Title: Dmel\CG7768, Peptidyl-prolyl cis-trans isomerase in Drosophila melanogaster

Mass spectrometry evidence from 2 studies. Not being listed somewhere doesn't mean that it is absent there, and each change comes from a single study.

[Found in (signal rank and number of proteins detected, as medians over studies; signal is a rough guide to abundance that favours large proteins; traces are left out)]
- testis: no. 31 of 5700 (1 study)
- prepupa: no. 2500 of 6900 (1 study)

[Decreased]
- Lsp2 knockdown vs control, in Drosophila melanogaster prepupae: 4.9x (n=6)